== dnaG – DNA primase (EC 2.7.7.101) in Bacteroides thetaiotaomicron ==

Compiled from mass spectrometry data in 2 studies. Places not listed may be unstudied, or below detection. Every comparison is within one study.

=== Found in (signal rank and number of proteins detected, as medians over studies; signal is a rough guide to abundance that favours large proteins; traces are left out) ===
• cultured cells [rank 1100 of 2200 (1 study)]

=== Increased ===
• Bacteroides thetaiotaomicron VPI-5482 cultures in minimal medium | egg-white protein vs glucose as sole carbon source | 2-fold (n=3)
• Bacteroides thetaiotaomicron VPI-5482 cultures in minimal medium | soy protein vs glucose as sole carbon source | 2-fold (n=3)